# Q80XX5, Ubiquitin carboxyl-terminal hydrolase, Cavia porcellus

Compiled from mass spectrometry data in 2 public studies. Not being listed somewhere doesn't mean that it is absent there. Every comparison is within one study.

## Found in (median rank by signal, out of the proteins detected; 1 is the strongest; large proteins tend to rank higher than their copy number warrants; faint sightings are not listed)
- cochlea	rank 200 of 1300 (1 study)
- retina	rank 3500 of 6600 (1 study)
- choroid	rank 3900 of 6700 (1 study)
- sclera	rank 4000 of 6100 (1 study)